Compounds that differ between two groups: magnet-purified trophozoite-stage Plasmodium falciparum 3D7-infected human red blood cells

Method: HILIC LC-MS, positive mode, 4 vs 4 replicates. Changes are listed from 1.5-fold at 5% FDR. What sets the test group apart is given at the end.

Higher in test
N-Carbamoylaspartic acid | 13x, 4/4 agree, q=0.01
Tridecadienoic acid | 2.2x, 4/4 agree, q=0.02
gamma-Glutamylisoleucine | 1.6x, 4/4 agree, q=0.05

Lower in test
Ala-Lys-Asp-Pro | 2.9x, 4/4 agree, q=0.01
Val-Pro | 2.9x, 4/4 agree, q=0.005
Trp-Pro | 2.8x, 4/4 agree, q=0.01
Glu-Ala-Val | 2.8x, 4/4 agree, q=0.01
Lys-Val | 2.7x, 4/4 agree, q=0.01
Ala-Pro | 2.4x, 4/4 agree, q=0.01
Lys-Pro | 2.4x, 4/4 agree, q=0.01
Glu-Pro | 2.3x, 4/4 agree, q=0.01
Ala-Phe-His-Met-Arg | 2.3x, 4/4 agree, q=0.03
Asp-Pro | 2.3x, 4/4 agree, q=0.01
Asn-Pro | 2.2x, 4/4 agree, q=0.01
Ala-Asp-Pro | 2.2x, 4/4 agree, q=0.03
His-Leu | 2.1x, 4/4 agree, q=0.01
Ala-Cys-Phe-Phe-Trp | 2.1x, 4/4 agree, q=0.01
Ala-Glu-Glu-His | 2.1x, 4/4 agree, q=0.05
Pro-Arg | 2.1x, 4/4 agree, q=0.03
Arg-Asp-Gly-Ser | 2.1x, 4/4 agree, q=0.05
Leu-Ser | 2.1x, 4/4 agree, q=0.02
Asn-Gly-Pro-Pro | 2x, 4/4 agree, q=0.03
Ala-Leu-Asn-Pro | 2x, 4/4 agree, q=0.03
Val-Ala | 1.9x, 4/4 agree, q=0.01
Glu-Ala-Pro | 1.9x, 4/4 agree, q=0.02
Diaminopimelic acid | 1.9x, 4/4 agree, q=0.05
Pipecolic acid | 1.9x, 4/4 agree, q=0.05
Glu-Arg | 1.9x, 4/4 agree, q=0.03
Lysine | 1.9x, 4/4 agree, q=0.03
Thr-Pro | 1.9x, 4/4 agree, q=0.01
Thr-Gly | 1.8x, 2/2 agree, q=0.05
Leu-Pro | 1.8x, 4/4 agree, q=0.03
Ala-His | 1.8x, 4/4 agree, q=0.01
Gly-Pro | 1.8x, 4/4 agree, q=0.03
Val-Asp | 1.8x, 4/4 agree, q=0.03
Met-Met-Val-Pro | 1.7x, 4/4 agree, q=0.02
Arginine | 1.6x, 4/4 agree, q=0.01

The comparison: compound 25 vs DMSO. Magnet-purified trophozoite-stage P. falciparum 3D7 parasites in human red blood cells were exposed for 5 h to compound 25, a new heterospirocyclic antimalarial, or to the DMSO vehicle. Metabolites were extracted in cold methanol and measured by HILIC LC-MS. The parasite digests host haemoglobin into short peptides and amino acids, and makes its own pyrimidines de novo.

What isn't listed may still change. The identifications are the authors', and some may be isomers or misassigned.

N-carbamoylaspartic acid, an intermediate in de novo pyrimidine synthesis, rises about 13-fold. Most decreases are short peptides, many ending in proline, which is consistent with slowed haemoglobin catabolism. Peptide sequences are inferred from mass alone and should be read as putative.